Proteins co-purifying with tagged histone H3.3 G34R from human neural stem cells

Human neural stem cells expressed a tagged histone H3.3 carrying the G34R substitution, a driver mutation of paediatric hemispheric high-grade glioma. Anti-tag immunoprecipitates, digested on the beads, were compared with control pull-downs from cells without the tagged bait. Glycine 34 lies near lysine 36 on the H3 tail, and the mutation alters how modifiers and readers engage that region.

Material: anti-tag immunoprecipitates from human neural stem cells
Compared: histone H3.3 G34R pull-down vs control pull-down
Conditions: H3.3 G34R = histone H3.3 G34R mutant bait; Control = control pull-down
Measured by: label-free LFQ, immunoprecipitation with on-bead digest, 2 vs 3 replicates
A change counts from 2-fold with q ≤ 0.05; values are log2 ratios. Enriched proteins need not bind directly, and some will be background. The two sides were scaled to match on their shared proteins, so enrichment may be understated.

Of 76 proteins tested, 14 were enriched.

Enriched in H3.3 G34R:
H3-3A – Histone H3.3 [+8.2, 2/2 agree, q=4e-05]
H2AC20/H2AC18/H2AC14/… – Histone H2A type 2-C [+7.1, 2/2 agree, q=0.001]
H2BC21 – Histone H2B type 2-E [+4.6, 2/2 agree, q=0.05]
H4C1 – Histone H4 [+4.0, 2/2 agree, q=0.001]
HSP90AB1 – Heat shock protein HSP 90-beta [+3.3, 2/2 agree, q=0.03]
HSPA8/HSPA2 – Heat shock cognate 71 kDa protein [+2.1, 2/2 agree, q=0.007]

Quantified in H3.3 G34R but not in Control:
H2AC25/H2AC4 – Histone H2A type 3 [2/2 replicates]
H2BC4 – Histone H2B type 1-C/E/F/G/I [2/2 replicates]
H2AZ1/H2AZ2 – Histone H2A.Z [2/2 replicates]
MACROH2A1 – Core histone macro-H2A.1 [2/2 replicates]
H2AC7 – Histone H2A type 1-D [2/2 replicates]
ASF1B/ASF1A – Histone chaperone ASF1B [2/2 replicates]
UBR7 – Putative E3 ubiquitin-protein ligase UBR7 [2/2 replicates]
DNAJC9 – DnaJ homolog subfamily C member 9 [2/2 replicates]

The enriched proteins include the other core histones, among them H2A.Z and macroH2A.1, together with the H3–H4 chaperones ASF1A/B and DNAJC9. UBR7 is also enriched; it is a ubiquitin ligase that binds histone H3. HSP90-beta, HSC70 and elongation factor 1-alpha are common background binders in pull-downs.